== Leishmania donovani LDBPK_161000 (Protein kinase, putative) [E9BCV3] ==

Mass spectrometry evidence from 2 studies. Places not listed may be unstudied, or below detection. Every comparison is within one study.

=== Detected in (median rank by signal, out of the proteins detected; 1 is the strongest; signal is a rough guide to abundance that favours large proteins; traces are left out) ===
  cultured cells; rank 2800 of 5600 (1 study)

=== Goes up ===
  Leishmania donovani ornithine decarboxylase deletion (del-odc) promastigotes; 24 h putrescine starvation vs putrescine-supplemented 0 h: 1.3x (n=3)
  Leishmania donovani ornithine decarboxylase deletion (del-odc) promastigotes; 48 h putrescine starvation vs putrescine-supplemented 0 h: 1.6x (n=3)